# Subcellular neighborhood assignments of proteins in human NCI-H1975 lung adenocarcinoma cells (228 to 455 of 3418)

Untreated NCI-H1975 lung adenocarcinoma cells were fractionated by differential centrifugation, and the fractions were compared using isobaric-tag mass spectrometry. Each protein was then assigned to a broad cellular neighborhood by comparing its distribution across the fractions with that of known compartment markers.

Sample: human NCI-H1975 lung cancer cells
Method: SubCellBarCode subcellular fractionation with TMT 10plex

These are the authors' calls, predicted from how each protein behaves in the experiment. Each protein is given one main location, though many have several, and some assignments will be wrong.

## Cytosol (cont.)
symbol,accession,description,note
OLA1,Q9NTK5,Obg-like ATPase 1,
OR1M1,Q8NGA1,Olfactory receptor 1M1,UniProt's location: cell membrane
OSGIN2,Q9Y236,Oxidative stress-induced growth inhibitor 2,UniProt's location: midbody
OSTF1,Q92882,Osteoclast-stimulating factor 1,
OTUB2,Q96DC9,Ubiquitin thioesterase OTUB2,
PANK2,Q9BZ23,"Pantothenate kinase 2, mitochondrial",
PARVA,Q9NVD7,Alpha-parvin,
PARVB,Q9HBI1,Beta-parvin,
PATL1,Q86TB9,Protein PAT1 homolog 1,
PBK,Q96KB5,Lymphokine-activated killer T-cell-originated protein kinase,
PDAP1,Q13442,28 kDa heat- and acid-stable phosphoprotein,
PDCD10,Q9BUL8,Programmed cell death protein 10,
PDCL,Q13371,Phosducin-like protein,UniProt's location: cell projection and cilium
PDCL3,Q9H2J4,Phosducin-like protein 3,
PGK1,P00558,Phosphoglycerate kinase 1,
PHKA1,P46020,"Phosphorylase b kinase regulatory subunit alpha, skeletal muscle isoform",UniProt's location: cell membrane
PHKA2,P46019,"Phosphorylase b kinase regulatory subunit alpha, liver isoform",UniProt's location: cell membrane
PHKB,Q93100,Phosphorylase b kinase regulatory subunit beta,UniProt's location: cell membrane
PHKG2,P15735,"Phosphorylase b kinase gamma catalytic chain, liver/testis isoform",
PHPT1,Q9NRX4,14 kDa phosphohistidine phosphatase,
PIK3CD,O00329,"Phosphatidylinositol 4,5-bisphosphate 3-kinase catalytic subunit delta isoform",
PIN1,Q13526,Peptidyl-prolyl cis-trans isomerase NIMA-interacting 1,
PKIG,Q9Y2B9,cAMP-dependent protein kinase inhibitor gamma,
PLA2G16,Q3MI98,PLA2G16 protein,
PLEKHG5,O94827,Pleckstrin homology domain-containing family G member 5,
PMM2,O15305,Phosphomannomutase 2,
PNMA1,Q8ND90,Paraneoplastic antigen Ma1,UniProt's location: nucleus and nucleolus
POLR3H,Q9Y535,DNA-directed RNA polymerase III subunit RPC8,UniProt's location: nucleus
POMP,Q9Y244,Proteasome maturation protein,
PPA1,Q15181,Inorganic pyrophosphatase,
PPCDC,Q96CD2,Phosphopantothenoylcysteine decarboxylase,
PPP1R14B,Q96C90,Protein phosphatase 1 regulatory subunit 14B,
PPP1R3F,Q6ZSY5,Protein phosphatase 1 regulatory subunit 3F,UniProt's location: membrane
PPP4R4,Q6NUP7,Serine/threonine-protein phosphatase 4 regulatory subunit 4,
PRDX6,P30041,Peroxiredoxin-6,
PRKACG,P22612,cAMP-dependent protein kinase catalytic subunit gamma,
PRKD1,Q15139,Serine/threonine-protein kinase D1,
PRKD2,Q9BZL6,Serine/threonine-protein kinase D2,
PRKD3,O94806,Serine/threonine-protein kinase D3,
PRPS2,P11908,Ribose-phosphate pyrophosphokinase 2,
PRR5,P85299,Proline-rich protein 5,
PSMA1,P25786,Proteasome subunit alpha type-1,
PSMA3,P25788,Proteasome subunit alpha type-3,
PSMA4,P25789,Proteasome subunit alpha type-4,
PSMA5,P28066,Proteasome subunit alpha type-5,
PSMA6,P60900,Proteasome subunit alpha type-6,
PSMA7,O14818,Proteasome subunit alpha type-7,
PSMB1,P20618,Proteasome subunit beta type-1,
PSMB10,P40306,Proteasome subunit beta type-10,
PSMB2,P49721,Proteasome subunit beta type-2,
PSMB3,P49720,Proteasome subunit beta type-3,
PSMB4,P28070,Proteasome subunit beta type-4,
PSMB5,P28074,Proteasome subunit beta type-5,
PSMB6,P28072,Proteasome subunit beta type-6,
PSMB7,Q99436,Proteasome subunit beta type-7,
PSMB8,P28062,Proteasome subunit beta type-8,
PSMB9,P28065,Proteasome subunit beta type-9,
PSMC1,P62191,26S proteasome regulatory subunit 4,
PSMC2,P35998,26S proteasome regulatory subunit 7,
PSMC3,P17980,26S proteasome regulatory subunit 6A,
PSMC5,P62195,26S proteasome regulatory subunit 8,
PSMC6,P62333,26S proteasome regulatory subunit 10B,
PSMD1,Q99460,26S proteasome non-ATPase regulatory subunit 1,
PSMD11,O00231,26S proteasome non-ATPase regulatory subunit 11,
PSMD12,O00232,26S proteasome non-ATPase regulatory subunit 12,
PSMD13,Q9UNM6,26S proteasome non-ATPase regulatory subunit 13,
PSMD14,O00487,26S proteasome non-ATPase regulatory subunit 14,
PSMD2,Q13200,26S proteasome non-ATPase regulatory subunit 2,
PSMD3,O43242,26S proteasome non-ATPase regulatory subunit 3,
PSMD4,P55036,26S proteasome non-ATPase regulatory subunit 4,
PSMD6,Q15008,26S proteasome non-ATPase regulatory subunit 6,
PSMD7,P51665,26S proteasome non-ATPase regulatory subunit 7,
QPRT,Q15274,Nicotinate-nucleotide pyrophosphorylase [carboxylating],
R3HCC1,Q9Y3T6,R3H and coiled-coil domain-containing protein 1,
RAB3GAP1,Q15042,Rab3 GTPase-activating protein catalytic subunit,
RAB3GAP2,Q9H2M9,Rab3 GTPase-activating protein non-catalytic subunit,
RABGGTB,P53611,Geranylgeranyl transferase type-2 subunit beta,
RANBP1,P43487,Ran-specific GTPase-activating protein,
RBP1,P09455,Retinol-binding protein 1,
RFC2,P35250,Replication factor C subunit 2,UniProt's location: nucleus
RFC4,P35249,Replication factor C subunit 4,UniProt's location: nucleus
RFC5,P40937,Replication factor C subunit 5,UniProt's location: nucleus
RFK,Q969G6,Riboflavin kinase,
RGL2,O15211,Ral guanine nucleotide dissociation stimulator-like 2,
RICTOR,Q6R327,Rapamycin-insensitive companion of mTOR,UniProt's location: cell membrane and endoplasmic reticulum
RIPOR1,Q6ZS17,Rho family-interacting cell polarization regulator 1,
RNASE4,P34096,Ribonuclease 4,UniProt's location: secreted
RNF115,Q9Y4L5,E3 ubiquitin-protein ligase RNF115,
RPAP2,Q8IXW5,Putative RNA polymerase II subunit B1 CTD phosphatase RPAP2,
RSU1,Q15404,Ras suppressor protein 1,
RWDD1,Q9H446,RWD domain-containing protein 1,
RWDD2A,Q9UIY3,RWD domain-containing protein 2A,
S100A11,P31949,Protein S100-A11,
S100A16,Q96FQ6,Protein S100-A16,
S100A2,P29034,Protein S100-A2,
S100A6,P06703,Protein S100-A6,
SAC3D1,A6NKF1,SAC3 domain-containing protein 1,
SARS,Q0VGA5,"Serine--tRNA ligase, cytoplasmic",
SBDS,Q9Y3A5,Ribosome maturation protein SBDS,
SCRN1,Q12765,Secernin-1,
SDCBP,O00560,Syntenin-1,
SEC23IP,Q9Y6Y8,SEC23-interacting protein,
SENP8,Q96LD8,Sentrin-specific protease 8,
SH2B3,Q9UQQ2,SH2B adapter protein 3,
SH3BGRL,O75368,Adapter SH3BGRL,
SH3BP5,O60239,SH3 domain-binding protein 5,
SH3GLB2,Q9NR46,Endophilin-B2,
SHQ1,Q6PI26,Protein SHQ1 homolog,
SIRT2,Q8IXJ6,NAD-dependent protein deacetylase sirtuin-2,
SMAP1,Q8IYB5,Stromal membrane-associated protein 1,UniProt's location: cell membrane
SMCR8,Q8TEV9,Guanine nucleotide exchange protein SMCR8,
SMURF2,Q9HAU4,E3 ubiquitin-protein ligase SMURF2,
SNX2,O60749,Sorting nexin-2,UniProt's location: early endosome membrane and cell projection
SNX6,Q9UNH7,Sorting nexin-6,
SOS1,Q07889,Son of sevenless homolog 1,
STK10,O94804,Serine/threonine-protein kinase 10,UniProt's location: cell membrane
STK25,O00506,Serine/threonine-protein kinase 25,
STMN1,P16949,Stathmin,
STXBP1,P61764,Syntaxin-binding protein 1,
STXBP2,Q15833,Syntaxin-binding protein 2,
SYCE2,Q6PIF2,Synaptonemal complex central element protein 2,UniProt's location: nucleus and chromosome
TAGLN2,P37802,Transgelin-2,
TARBP1,Q13395,tRNA (guanosine(18)-2'-O)-methyltransferase TARBP1,
TBC1D15,Q8TC07,TBC1 domain family member 15,
TBK1,Q9UHD2,Serine/threonine-protein kinase TBK1,
TCF4,P15884,Transcription factor 4,UniProt's location: nucleus
TCP1,P17987,T-complex protein 1 subunit alpha,
TDRD9,Q8NDG6,ATP-dependent RNA helicase TDRD9,
TELO2,Q9Y4R8,Telomere length regulation protein TEL2 homolog,
TIGAR,Q9NQ88,"Fructose-2,6-bisphosphatase TIGAR",
TK1,P04183,"Thymidine kinase, cytosolic",
TMA7,Q9Y2S6,Translation machinery-associated protein 7,
TPD52L1,Q16890,Tumor protein D53,
TPD52L2,O43399,Tumor protein D54,
TPMT,P51580,Thiopurine S-methyltransferase,
TRIO,O75962,Triple functional domain protein,
TRMT10B,Q6PF06,tRNA methyltransferase 10 homolog B,
TRMT12,Q53H54,tRNA wybutosine-synthesizing protein 2 homolog,
TSC1,Q92574,Hamartin,
TSC2,P49815,Tuberin,
TSG101,Q99816,Tumor susceptibility gene 101 protein,
TSR3,Q9UJK0,18S rRNA aminocarboxypropyltransferase,
TTC26,L8EC83,Alternative protein TTC26,
TTC28,Q96AY4,Tetratricopeptide repeat protein 28,
TTC9,Q92623,Tetratricopeptide repeat protein 9A,
TTK,P33981,Dual specificity protein kinase TTK,
TTLL4,Q14679,Tubulin monoglutamylase TTLL4,
TUBD1,Q9UJT1,Tubulin delta chain,
TUBE1,Q9UJT0,Tubulin epsilon chain,
TUBG1,P23258,Tubulin gamma-1 chain,
TUBGCP2,Q9BSJ2,Gamma-tubulin complex component 2,
TUBGCP4,Q9UGJ1,Gamma-tubulin complex component 4,
TUBGCP5,Q96RT8,Gamma-tubulin complex component 5,
TXN,P10599,Thioredoxin,
UAP1,Q16222,UDP-N-acetylhexosamine pyrophosphorylase,
UBA1,P22314,Ubiquitin-like modifier-activating enzyme 1,
UBE2D2,P62837,Ubiquitin-conjugating enzyme E2 D2,
UBE2G1,P62253,Ubiquitin-conjugating enzyme E2 G1,
UBE2H,P62256,Ubiquitin-conjugating enzyme E2 H,
UBE3C,Q15386,Ubiquitin-protein ligase E3C,
UBR4,Q5T4S7,E3 ubiquitin-protein ligase UBR4,
UCHL5,Q9Y5K5,Ubiquitin carboxyl-terminal hydrolase isozyme L5,
UGDH,O60701,UDP-glucose 6-dehydrogenase,
ULK4,Q96C45,Serine/threonine-protein kinase ULK4,
USP21,Q9UK80,Ubiquitin carboxyl-terminal hydrolase 21,
USP24,Q9UPU5,Ubiquitin carboxyl-terminal hydrolase 24,
USP40,Q9NVE5,Ubiquitin carboxyl-terminal hydrolase 40,
VAT1,Q99536,Synaptic vesicle membrane protein VAT-1 homolog,
WDFY3,Q8IZQ1,WD repeat and FYVE domain-containing protein 3,
WDR20,Q8TBZ3,WD repeat-containing protein 20,
WDR6,Q9NNW5,tRNA (34-2'-O)-methyltransferase regulator WDR6,
WDR81,Q562E7,WD repeat-containing protein 81,
WDR91,A4D1P6,WD repeat-containing protein 91,UniProt's location: early endosome membrane and late endosome membrane
XPO6,Q96QU8,Exportin-6,
ZBTB8OS,Q8IWT0,Protein archease,
ZFYVE1,Q9HBF4,Zinc finger FYVE domain-containing protein 1,UniProt's location: Golgi and endoplasmic reticulum
ZMYND10,O75800,Zinc finger MYND domain-containing protein 10,
ZNF44,P15621,Zinc finger protein 44,UniProt's location: nucleus
ZNF665,Q9H7R5,Zinc finger protein 665,UniProt's location: nucleus
ZNHIT3,Q15649,Zinc finger HIT domain-containing protein 3,
ZNRF2,Q8NHG8,E3 ubiquitin-protein ligase ZNRF2,
ZSWIM8,A7E2V4,Zinc finger SWIM domain-containing protein 8,
ZZEF1,O43149,Zinc finger ZZ-type and EF-hand domain-containing protein 1,

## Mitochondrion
gene,accession,protein,note
AADAT,Q8N5Z0,"Kynurenine/alpha-aminoadipate aminotransferase, mitochondrial",
AARS2,Q5JTZ9,"Alanine--tRNA ligase, mitochondrial",
ABAT,P80404,"4-aminobutyrate aminotransferase, mitochondrial",
ABCB10,Q9NRK6,"ATP-binding cassette sub-family B member 10, mitochondrial",
ABCB7,O75027,"Iron-sulfur clusters transporter ABCB7, mitochondrial",
ABCB8,Q9NUT2,Mitochondrial potassium channel ATP-binding subunit,
ABHD10,Q9NUJ1,"Palmitoyl-protein thioesterase ABHD10, mitochondrial",
ABHD11,Q8NFV4,sn-1-specific diacylglycerol lipase ABHD11,
ABLIM3,O94929,Actin-binding LIM protein 3,UniProt's location: cytoplasm
ACAD10,Q6JQN1,Acyl-CoA dehydrogenase family member 10,
ACAD8,Q9UKU7,"Isobutyryl-CoA dehydrogenase, mitochondrial",
ACAD9,Q9H845,"Complex I assembly factor ACAD9, mitochondrial",
ACADM,P11310,"Medium-chain specific acyl-CoA dehydrogenase, mitochondrial",
ACADS,P16219,"Short-chain specific acyl-CoA dehydrogenase, mitochondrial",
ACADSB,P45954,"Short/branched chain specific acyl-CoA dehydrogenase, mitochondrial",
ACADVL,P49748,"Very long-chain specific acyl-CoA dehydrogenase, mitochondrial",
ACAT1,P24752,"Acetyl-CoA acetyltransferase, mitochondrial",
ACO2,Q99798,"Aconitate hydratase, mitochondrial",
ACOT9,Q9Y305,"Acyl-coenzyme A thioesterase 9, mitochondrial",
ACSF2,Q96CM8,"Medium-chain acyl-CoA ligase ACSF2, mitochondrial",
ACSS1,Q9NUB1,"Acetyl-coenzyme A synthetase 2-like, mitochondrial",
ADAM28,Q9UKQ2,Disintegrin and metalloproteinase domain-containing protein 28,UniProt's location: cell membrane and secreted
ADCK1,Q86TW2,AarF domain-containing protein kinase 1,
ADCK2,Q7Z695,Uncharacterized aarF domain-containing protein kinase 2,
ADGRG4,Q8IZF6,Adhesion G-protein coupled receptor G4,UniProt's location: membrane
AFG1L,Q8WV93,AFG1-like ATPase,
AFG3L2,Q9Y4W6,Mitochondrial inner membrane m-AAA protease component AFG3L2,
AGK,Q53H12,"Acylglycerol kinase, mitochondrial",
AGPAT5,Q9NUQ2,1-acyl-sn-glycerol-3-phosphate acyltransferase epsilon,
AIFM1,O95831,"Apoptosis-inducing factor 1, mitochondrial",
AK3,Q9UIJ7,"GTP:AMP phosphotransferase AK3, mitochondrial",
AK4,P27144,"Adenylate kinase 4, mitochondrial",
AKAP1,Q92667,"A-kinase anchor protein 1, mitochondrial",
ALAS1,P13196,"5-aminolevulinate synthase, non-specific, mitochondrial",
ALDH18A1,P54886,Delta-1-pyrroline-5-carboxylate synthase,
ALDH1B1,P30837,"Aldehyde dehydrogenase X, mitochondrial",
ALDH1L2,Q3SY69,Mitochondrial 10-formyltetrahydrofolate dehydrogenase,
ALDH2,P05091,"Aldehyde dehydrogenase, mitochondrial",
ALDH5A1,P51649,"Succinate-semialdehyde dehydrogenase, mitochondrial",
ALDH6A1,Q02252,"Methylmalonate-semialdehyde/malonate-semialdehyde dehydrogenase [acylating], mitochondrial",
ALKBH7,Q9BT30,"Alpha-ketoglutarate-dependent dioxygenase alkB homolog 7, mitochondrial",
AMOTL1,Q8IY63,Angiomotin-like protein 1,UniProt's location: cell junction and tight junction
ANKRD35,Q8N283,Ankyrin repeat domain-containing protein 35,
AP2A1,O95782,AP-2 complex subunit alpha-1,UniProt's location: cell membrane and membrane
AP2A2,O94973,AP-2 complex subunit alpha-2,UniProt's location: cell membrane and membrane